## Homo sapiens CES4A Carboxylesterase 4A

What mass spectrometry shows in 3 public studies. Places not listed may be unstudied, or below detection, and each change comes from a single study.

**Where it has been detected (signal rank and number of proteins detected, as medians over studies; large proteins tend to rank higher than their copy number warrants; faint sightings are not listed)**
stratum corneum	rank 1300 of 3500 (1 study)

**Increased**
doxycycline-induced EWSR1-FLI1 knockdown vs untreated [human A673 Ewing sarcoma cells with doxycycline-inducible EWSR1-FLI1 shRNA]: 2.5x (n=3)
doxycycline-induced EWSR1-FLI1 knockdown vs untreated [human CHLA-10 Ewing sarcoma cells with doxycycline-inducible EWSR1-FLI1 shRNA]: 2.1x (n=3)
doxycycline-induced EWSR1-FLI1 knockdown vs untreated [human EW-22 Ewing sarcoma cells with doxycycline-inducible EWSR1-FLI1 shRNA]: 2.9x (n=3)
doxycycline-induced EWSR1-FLI1 knockdown vs untreated [human EW-7 Ewing sarcoma cells with doxycycline-inducible EWSR1-FLI1 shRNA]: 3x (n=3)
doxycycline-induced EWSR1-FLI1 knockdown vs untreated [human MHH-ES-1 Ewing sarcoma cells with doxycycline-inducible EWSR1-FLI1 shRNA]: 2.1x (n=3)
doxycycline-induced EWSR1-FLI1 knockdown vs untreated [human POE Ewing sarcoma cells with doxycycline-inducible EWSR1-FLI1 shRNA]: 2.2x (n=3)
abrocitinib 4 weeks vs before treatment, lesional skin [skin tape strips from adults with moderate-to-severe atopic dermatitis, abrocitinib arm]: 2.6x (n=11)

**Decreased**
doxycycline-induced EWSR1-ERG knockdown vs untreated [human CHLA-25 Ewing sarcoma cells with doxycycline-inducible EWSR1-ERG shRNA]: 2.1x (n=3)
doxycycline-induced EWSR1-FLI1 knockdown vs untreated [human RH-1 Ewing sarcoma cells with doxycycline-inducible EWSR1-FLI1 shRNA]: 2.6x (n=3)